**Bacteroides thetaiotaomicron metAA (Homoserine O-acetyltransferase)**

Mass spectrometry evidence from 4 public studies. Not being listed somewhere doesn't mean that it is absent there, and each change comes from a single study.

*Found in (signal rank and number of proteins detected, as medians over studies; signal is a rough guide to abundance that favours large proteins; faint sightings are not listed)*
cultured cells (Bacteroides thetaiotaomicron with Agathobacter rectalis): rank 740 of 2000 (1 study)
cultured cells: rank 790 of 1900 (4 studies, 660 to 920)

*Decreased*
mucin vs glucose as sole carbon source, in Bacteroides thetaiotaomicron VPI-5482 cultures in minimal medium: 1.9-fold (n=3)